Chlamydomonas reinhardtii Chlorophyll a-b binding protein, chloroplastic (LhcI-4)

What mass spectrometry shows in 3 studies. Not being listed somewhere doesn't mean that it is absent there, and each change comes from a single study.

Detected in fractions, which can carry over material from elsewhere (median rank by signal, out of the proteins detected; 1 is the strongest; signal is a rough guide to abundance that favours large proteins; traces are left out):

- cultured cells, thylakoids [#21 of 2200 (1 study)]
- chloroplasts, thylakoid membranes [#17 of 380 (1 study)]
- cultured cells, membranes [#120 of 1800 (1 study)]